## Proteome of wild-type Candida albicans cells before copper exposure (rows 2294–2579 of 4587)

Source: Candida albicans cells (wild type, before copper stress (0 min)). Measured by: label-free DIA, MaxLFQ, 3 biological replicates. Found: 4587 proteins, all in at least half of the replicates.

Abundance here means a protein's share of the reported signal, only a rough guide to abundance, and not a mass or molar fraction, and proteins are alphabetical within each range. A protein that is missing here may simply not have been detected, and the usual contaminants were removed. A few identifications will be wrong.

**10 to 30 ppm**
Gene name	Accession	Name
AGE2	A0A1D8PIG1	Age2p
ALG11	Q59S72	GDP-Man:Man(3)GlcNAc(2)-PP-Dol alpha-1,2-mannosyltransferase
ALG2	Q59LF2	Alpha-1,3/1,6-mannosyltransferase ALG2
AMO2	Q59KV5	Amine oxidase
APL5	A0A1D8PJJ8	AP-3 complex subunit delta
ARC18	Q59WT0	Actin-related protein 2/3 complex subunit 3
ARG4	Q59R31	Argininosuccinate lyase
ARG5:6	A0A1D8PEI6	Protein ARG5,6, mitochondrial
ARG8	A0A1D8PM83	Acetylornithine aminotransferase, mitochondrial
ARL1	Q5AMP3	Arf family GTPase
ARL3	A0A1D8PF23	Arf family GTPase
ARP8	A0A1D8PCJ9	Arp8p
ATM1	Q59R09	Iron-sulfur clusters transporter ATM1, mitochondrial
AYR2	A0A1D8PQ42	Ayr2p
BRN1	A0A1D8PMC8	Condensin complex subunit 2
BRR2	A0A1D8PMR5	ATP-dependent RNA helicase
CAALFM_C101040WA	Q5A942	Peptide-methionine (R)-S-oxide reductase
CAALFM_C101190CA	Q5A927	N,N-dimethylaniline monooxygenase
CAALFM_C101850CA	Q59T93	RRM domain-containing protein
CAALFM_C102160WA	Q59VY5	Trafficking protein particle complex subunit
CAALFM_C102220CA	Q59VX9	NAD(P)H-hydrate epimerase
CAALFM_C102510WA	Q5AIB3	Protein transport protein BOS1
CAALFM_C103720CA	A0A1D8PD32	Uncharacterized protein
CAALFM_C104220CA	Q59VN7	CinA C-terminal domain-containing protein
CAALFM_C104430CA	A0A1D8PDA0	Sepiapterin reductase family protein
CAALFM_C104620WA	A0A1D8PDC2	Uncharacterized protein
CAALFM_C104790WA	Q59VH0	Nuclear cap-binding protein subunit 2
CAALFM_C104980CA	A0A1D8PDG5	Cation efflux protein transmembrane domain-containing protein
CAALFM_C105160CA	A0A1D8PDH0	Phosphatidyl synthase
CAALFM_C105420WA	Q5A2B8	mRNA-decapping enzyme subunit 1
CAALFM_C106270WA	A0A1D8PDS7	Calcium permeable stress-gated cation channel 1
CAALFM_C106360WA	Q5AAN6	Serine/threonine protein kinase
CAALFM_C106840CA	A0A1D8PDY0	Uncharacterized protein
CAALFM_C106970CA	A0A1D8PDZ2	Uncharacterized protein
CAALFM_C107090CA	Q5AAW5	RNA exonuclease 3
CAALFM_C107390WA	Q59WE0	UBX domain-containing protein
CAALFM_C108630WA	A0A1D8PEF5	Mtf2-like C-terminal domain-containing protein
CAALFM_C109430WA	A0A1D8PEK8	DUF221-domain-containing protein
CAALFM_C110730WA	A0A1D8PF26	Selenoprotein O
CAALFM_C111790WA	Q59TV7	Thymidylate kinase
CAALFM_C112640WA	Q59PD4	Uncharacterized protein
CAALFM_C113650CA	Q5AKX4	Ran-specific GTPase-activating protein 30
CAALFM_C201230WA	A0A1D8PGA7	Fe2OG dioxygenase domain-containing protein
CAALFM_C201900CA	A0A1D8PGI1	Uncharacterized protein
CAALFM_C202490CA	A0A1D8PGL4	Cation-transporting ATPase
CAALFM_C203800CA	A0A1D8PGY6	Protein CASP
CAALFM_C204730WA	A0A1D8PH86	Uncharacterized protein
CAALFM_C206620WA	A0A1D8PHP4	Conserved oligomeric Golgi complex subunit 8
CAALFM_C207200WA	Q59Z24	DNA-directed RNA polymerase subunit
CAALFM_C207370WA	Q59U54	Transcription activator GCR1-like domain-containing protein
CAALFM_C207410WA	Q59U61	Carboxylic ester hydrolase
CAALFM_C207610CA	A0A1D8PHX5	Ribosome quality control complex subunit 1
CAALFM_C208530CA	A0A1D8PIA3	Asparagine synthase
CAALFM_C209050CA	A0A1D8PI97	Uncharacterized protein
CAALFM_C209180WA	A0A1D8PIB8	Ribonuclease H2 subunit B
CAALFM_C209760WA	Q59YF2	Uncharacterized protein
CAALFM_C209930WA	Q59YG7	TUG ubiquitin-like domain-containing protein
CAALFM_C210050WA	A0A1D8PIM4	ubiquitinyl hydrolase 1
CAALFM_C210700CA	Q5A5P9	CID domain-containing protein
CAALFM_C300420WA	Q5A7P2	ribonuclease Z
CAALFM_C300570CA	Q5A7R0	Phosphatase
CAALFM_C301120WA	Q5A9X0	Methyltransferase type 11 domain-containing protein
CAALFM_C301210CA	A0A1D8PJ67	HMG box domain-containing protein
CAALFM_C301440CA	A0A1D8PJ78	Uncharacterized protein
CAALFM_C303820CA	A0A1D8PJS8	Uncharacterized protein
CAALFM_C304420WA	Q5ANK9	HECT-type E3 ubiquitin transferase
CAALFM_C304780CA	Q5ANG2	Endoplasmic reticulum-Golgi intermediate compartment protein
CAALFM_C305800WA	A0A1D8PKA3	tRNA splicing endonuclease subunit
CAALFM_C306740WA	Q5ADL2	ATPase expression protein 2, mitochondrial
CAALFM_C306860CA	Q5ADM5	2-dehydropantolactone reductase
CAALFM_C307170CA	Q5ADQ8	Rab proteins geranylgeranyltransferase
CAALFM_C400840WA	A0A1D8PL49	Protein FYV8
CAALFM_C401020CA	A0A1D8PL84	PIN domain-containing protein
CAALFM_C401140CA	Q5AMH0	Mitochondrial distribution and morphology protein 35
CAALFM_C401780CA	Q5AMN1	Transcriptional regulatory protein RXT2 N-terminal domain-containing protein
CAALFM_C402520CA	A0A1D8PLK4	Potassium channel tetramerisation-type BTB domain-containing protein
CAALFM_C403170WA	A0A1D8PLR6	Smc5-Smc6 complex subunit
CAALFM_C403320WA	A0A1D8PLS7	Uncharacterized protein
CAALFM_C403700WA	A0A1D8PLV7	Major facilitator superfamily (MFS) profile domain-containing protein
CAALFM_C404090CA	A0A1D8PM03	Calnexin
CAALFM_C404240CA	A0A1D8PM19	Uncharacterized protein
CAALFM_C404350WA	Q59PA4	Uncharacterized protein
CAALFM_C404760CA	A0A1D8PM63	Uncharacterized protein
CAALFM_C406230CA	Q5A1A4	Apyrase
CAALFM_C406710WA	A0A1D8PMM8	Enoyl reductase (ER) domain-containing protein
CAALFM_C406740CA	Q5A0W1	UBX domain-containing protein
CAALFM_C500160WA	A0A1D8PMU3	Uncharacterized protein
CAALFM_C501490CA	A0A1D8PN63	ABC1 atypical kinase-like domain-containing protein
CAALFM_C501610WA	Q59N30	Pseudouridine synthase
CAALFM_C501980CA	A0A1D8PNB9	EF-hand domain-containing protein
CAALFM_C502190CA	A0A1D8PND4	Mitochondrial 37S ribosomal protein YMR31
CAALFM_C504170WA	A0A1D8PNW6	Mitochondrial fusion and transport protein UGO1
CAALFM_C504770WA	Q5AK57	Thioesterase domain-containing protein
CAALFM_C504790CA	A0A1D8PP17	Non-structural maintenance of chromosomes element 1 homolog
CAALFM_C504920CA	A0A1D8PP41	RNA helicase
CAALFM_C505000CA	A0A1D8PP40	Lipase
CAALFM_C505440CA	Q5AJX7	PH domain-containing protein
CAALFM_C600360CA	A0A1D8PPE1	Mitochondrial intermembrane space cysteine motif-containing protein MIX23
CAALFM_C602030CA	Q59M69	ATP-dependent (S)-NAD(P)H-hydrate dehydratase
CAALFM_C602530CA	Q5AC28	Uncharacterized protein
CAALFM_C602940CA	A0A1D8PQ12	Uncharacterized protein
CAALFM_C603260WA	A0A1D8PQ43	Ribonuclease H
CAALFM_C603460WA	A0A1D8PQ58	FG-nucleoporin
CAALFM_C700910CA	A0A1D8PQR7	PWWP domain-containing protein
CAALFM_C700920CA	A0A1D8PQP9	Uncharacterized protein
CAALFM_C701270CA	Q59S45	DNA damage-binding protein CMR1
CAALFM_C701440WA	Q5AGV3	Bola-like protein
CAALFM_C701510WA	Q5AGW0	Major facilitator superfamily (MFS) profile domain-containing protein
CAALFM_C701610WA	A0A1D8PQV7	Cytochrome c oxidase assembly factor 3
CAALFM_C702560WA	A0A1D8PR61	Trafficking protein particle complex subunit 11 domain-containing protein
CAALFM_C703210WA	A0A1D8PRA4	Uncharacterized protein
CAALFM_C704240CA	A0A1D8PRJ8	F-box domain-containing protein
CAALFM_C704310CA	A0A1D8PRK5	TauD/TfdA-like domain-containing protein
CAALFM_CR00110WA	A0A1D8PRN0	Uncharacterized protein
CAALFM_CR01260WA	A0A1D8PRX1	Transmembrane 9 superfamily member
CAALFM_CR01560WA	Q5A9C3	J domain-containing protein
CAALFM_CR02630CA	A0A1D8PS93	Conserved oligomeric Golgi complex subunit 2
CAALFM_CR02690WA	A0A1D8PSA3	CAP-Gly domain-containing protein
CAALFM_CR03080CA	Q59UE6	Uncharacterized protein
CAALFM_CR03160WA	Q59UF6	tRNA wybutosine-synthesizing protein 3
CAALFM_CR03400WA	A0A1D8PSG5	isoleucine--tRNA ligase
CAALFM_CR04500CA	A0A1D8PSR6	Fe2OG dioxygenase domain-containing protein
CAALFM_CR05130CA	A0A1D8PSY2	J domain-containing protein
CAALFM_CR05860WA	Q59PT7	DUF2470 domain-containing protein
CAALFM_CR06770CA	Q59MT3	N-acetyltransferase domain-containing protein
CAALFM_CR07780WA	A0A1D8PTL3	Alcohol dehydrogenase-like N-terminal domain-containing protein
CAALFM_CR07920WA	A0A1D8PTL4	Uncharacterized protein
CAALFM_CR08590WA	Q5A331	AAA family ATPase
CAALFM_CR08710WA	Q5A315	Uncharacterized protein
CAALFM_CR08920WA	A0A1D8PTU4	Acyl-CoA dehydrogenase
CAALFM_CR10810CA	A0A1D8PUC4	Derlin
CDC24	A0A1D8PNB5	Rho family guanine nucleotide exchange factor
CDC4	Q5A9A6	SCF ubiquitin ligase complex subunit
CDC5	Q5ABG0	Serine/threonine-protein kinase
CDS1	A0A1D8PNV9	Phosphatidate cytidylyltransferase
CFT1	Q5AFT3	Protein CFT1
CGT1	A0A1D8PME6	mRNA-capping enzyme subunit alpha
CHO2	Q59LV5	Phosphatidylethanolamine N-methyltransferase
CHS6	A0A1D8PR92	Chs6p
CHT2	P40953	Chitinase 2
CHT3	P40954	Chitinase 3
CKS1	Q59LQ4	Cyclin-dependent kinases regulatory subunit
COQ7	A0A1D8PN46	5-demethoxyubiquinone hydroxylase, mitochondrial
CPA2	Q5A8A6	Carbamoyl phosphate synthase arginine-specific large chain
CRP1	A0A1D8PEI4	Crp1p
CTF8	Q59XA3	Ctf8p
CUB1	Q5APB5	Uncharacterized protein
CWC2	Q59W50	Pre-mRNA-splicing factor CWC2
DAP2	A0A1D8PNK0	Dap2p
DBF2	Q59KM8	Cell cycle protein kinase DBF2
DDR48	Q59X49	Stress protein DDR48
DOP1	A0A1D8PNB4	Uncharacterized protein
DOT6	A0A1D8PS02	Dot6p
DRS2	Q5ADR3	Phospholipid-transporting ATPase
DSL1	A0A1D8PTD9	Dsl1p
ECM29	A0A1D8PKU7	Ecm29p
EFR3	Q5APG7	Protein EFR3
ERG7	Q04782	Lanosterol synthase
EXM2	Q5A0Y0	Exm2p
FAA21	A0A1D8PJI7	Medium-chain fatty acid-CoA ligase
FAT1	Q59NN4	Very long-chain fatty acid transport protein
FKH2	Q5A7S7	Fork-head transcriptional regulator 2
FLC1	A0A1D8PJ45	Flavin adenine dinucleotide transporter
FLC2	A0A1D8PTE4	Flavin adenine dinucleotide transporter
FOL1	A0A1D8PN03	Folic acid synthesis protein fol1
FTH2	A0A1D8PRX4	Fth2p
FTR1	A0A1D8PFV0	High-affinity iron permease
GCD1	Q5A6S3	Translation initiation factor eIF2B subunit gamma
GDE1	A0A1D8PNZ7	Glycerophosphocholine phosphodiesterase GDE1
GDS1	A0A1D8PN35	Gds1p
GET1	Q5ACW6	Golgi to ER traffic protein 1
GRP1	A0A1D8PEJ8	Grp1p
GWT1	Q873N2	GPI-anchored wall transfer protein 1
GYP5	A0A1D8PIQ7	GTPase-activating protein GYP5
HAT2	Q59RH5	Histone acetyltransferase type B subunit 2
HSE1	Q5A895	Class E vacuolar protein-sorting machinery protein HSE1
HST1	Q5AQ47	NAD-dependent protein deacetylase HST1
HYS2	Q5AK60	DNA-directed DNA polymerase
IFM1	Q5A5B3	Translation initiation factor IF-2, mitochondrial
IML2	Q59ZW2	Inclusion body clearance protein IML2
INO80	Q59KI4	Chromatin-remodeling ATPase INO80
IRR1	A0A1D8PFW4	Irr1p
ISN1	Q5A8X9	IMP-specific 5'-nucleotidase 1
ISW2	Q5A310	ISWI chromatin-remodeling complex ATPase ISW2
JJJ3	Q5AD49	Diphthamide biosynthesis protein 4
KTR4	Q59QH4	Mannosyltransferase
LPT1	A0A1D8PHX1	Lysophospholipid acyltransferase
LRG1	A0A1D8PRQ6	Lrg1p
MDL1	Q5A951	ATP-binding cassette permease
MDL2	A0A1D8PQ34	Mdl2p
MGM1	Q5AFB7	dynamin GTPase
MIG1	A0A1D8PNL1	Regulatory protein MIG1
MNN10	Q59UR2	Alpha-1,6-mannosyltransferase
MNN24	Q5AD72	Alpha-1,2-mannosyltransferase MNN24
MNN4	A0A1D8PMM6	
MNS1	A0A1D8PD38	alpha-1,2-Mannosidase
MSK1	A0A1D8PQY7	Lysyl-tRNA synthetase
MSW1	Q5AG80	Tryptophan--tRNA ligase, mitochondrial
MUS81	Q59NG5	Crossover junction endonuclease MUS81
NAA25	Q5AB99	N-terminal acetyltransferase B complex subunit MDM20
NAR1	Q5APK7	Cytosolic Fe-S cluster assembly factor NAR1
NIK1	Q5A599	Histidine protein kinase NIK1
NOP8	A0A1D8PQD6	Nop8p
NST1	Q5A2K0	Stress response protein NST1
NTE1	Q5A368	Lysophospholipase NTE1
NUE2	A0A1D8PD60	Uncharacterized protein
NUP188	A0A1D8PEL3	Nucleoporin NUP188
OCH1	Q5A4E3	Initiation-specific alpha-1,6-mannosyltransferase
OLE2	A0A1D8PHT9	Acyl-CoA desaturase
PCD1	A0A1D8PU14	8-oxo-dGTP diphosphatase
PDE2	A0A1D8PCV9	Phosphodiesterase
PDR16	A0A1D8PD50	SEC14 homolog 3
PEX11	A0A1D8PQD7	Pex11p
PHO4	A0A1D8PMD1	Phosphate-sensing transcription factor
POP3	A0A1D8PUA8	Pop3p
PPX1	Q59X24	Exopolyphosphatase
PRN1	A0A1D8PDN9	Prn1p
PRP8	Q5A322	U4/U6-U5 snRNP complex subunit
PSD2	Q5AK66	Phosphatidylserine decarboxylase proenzyme 2
PUT1	A0A1D8PNH4	Proline dehydrogenase
PXR1	Q5A660	Protein PXR1
RAM2	A0A1D8PEN1	Protein farnesyltransferase/geranylgeranyltransferase type-1 subunit alpha
RBE1	Q59ZX3	Repressed by EFG1 protein 1
RCA1	Q5AB69	Rca1p
RIM101	Q9UW14	pH-response transcription factor pacC/RIM101
RIT1	Q5ADW4	tRNA A64-2'-O-ribosylphosphate transferase
RNA14	Q5AM44	mRNA 3'-end-processing protein RNA14
RPC31	A0A1D8PS98	DNA-directed RNA polymerase III subunit
RPD3	A0A1D8PSA6	Histone deacetylase
RPS27A	A0A1D8PDP4	40S ribosomal protein S27
RTG1	Q5APP3	Rtg1p
RTG3	A0A1D8PF20	Rtg3p
RTT106	Q59S27	Histone chaperone RTT106
RXT3	A0A1D8PHC7	Rxt3p
SAM35	A0A1D8PFY3	SAM complex subunit
SCS3	A0A1D8PM16	Acyl-coenzyme A diphosphatase SCS3
SCT2	Q5A0J6	Bifunctional glycerol-3-phosphate/glycerone-phosphate O-acyltransferase
SDH4	Q5AJZ8	Succinate dehydrogenase [ubiquinone] cytochrome b small subunit
SEC12	A0A1D8PPP9	Guanine nucleotide-exchange factor SEC12
SEC5	A0A1D8PQC5	Exocyst complex component SEC5
SEC8	A0A1D8PPF9	Exocyst complex component Sec8
SEG1	A0A1D8PMD5	Uncharacterized protein
SEH1	Q5A2S9	Seh1p
SEN2	Q5AF73	tRNA-splicing endonuclease subunit Sen2
SIM1	Q5AKU5	Secreted beta-glucosidase SIM1
SKI3	Q5APB7	SKI complex subunit tetratricopeptide repeat protein
SKN1	A0A1D8PKE1	Skn1p
SKO1	Q59VR1	Transcriptional regulator SKO1
SLM2	A0A1D8PPT0	Phosphatidylinositol 4,5-bisphosphate-binding protein
SMF3	Q5ACZ8	Divalent metal ion transporter
SNF5	A0A1D8PJZ6	Snf5p
SNP1	A0A1D8PHF1	U1 snRNP complex subunit
SNU114	A0A1D8PH71	U5 snRNP GTPase
SNU71	Q5AM84	U1 small nuclear ribonucleoprotein component SNU71
SOH1	Q59P87	Mediator of RNA polymerase II transcription subunit 31
SPB4	Q59N29	ATP-dependent rRNA helicase SPB4
SPC19	Q59QH6	DASH complex subunit SPC19
SPC24	Q5ALU2	Probable kinetochore protein SPC24
SPT3	A0A1D8PU74	Transcriptional regulator
SPT8	A0A1D8PNJ5	SAGA complex subunit
SRO77	Q59RK1	Rab GTPase-binding protein
SSK2	A0A1D8PM87	MAP kinase kinase kinase
SSQ1	A0A1D8PRH1	Hsp70 family ATPase
SSU72	Q59UG2	RNA polymerase II subunit A C-terminal domain phosphatase SSU72
SUN41	Q59NP5	Secreted beta-glucosidase SUN41
SWC4	Q5AAJ7	SWR1-complex protein 4
SYS3	A0A1D8PSD4	Sys3p
TAC1	A0A1D8PN96	Transcription factor TAC1
TAF12	Q5ADM2	Transcription initiation factor TFIID subunit 12 domain-containing protein
TAF4	Q59U67	Transcription initiation factor TFIID subunit 4
TAZ1	A0A1D8PIG7	Tafazzin family protein
TBP1	O43133	TATA-box-binding protein
TEA1	A0A1D8PK74	Tea1p
TEM1	A0A1D8PCX9	Ras family GTPase
TFB3	A0A1D8PN00	RNA polymerase II transcription factor B subunit 3
THI6	Q5AEJ1	Bifunctional hydroxyethylthiazole kinase/thiamine-phosphate diphosphorylase
TOR1	A0A1D8PHX3	Serine/threonine-protein kinase TOR
TOS1	A0A1D8PJA8	Probable circularly permuted 1,3-beta-glucanase TOS1
TPK1	Q5AP71	cAMP-dependent protein kinase
TPK2	A0A1D8PHU1	cAMP-dependent protein kinase
TPO3	A0A1D8PEG8	Spermine transporter
TPT1	Q5A7N4	2'-phosphotransferase
TYR1	Q5AMP2	Prephenate dehydrogenase [NADP(+)]
YCS4	A0A1D8PI01	Condensin complex subunit 1
YPS7	Q5AH56	Aspartic endopeptidase
ZCF39	A0A1D8PU45	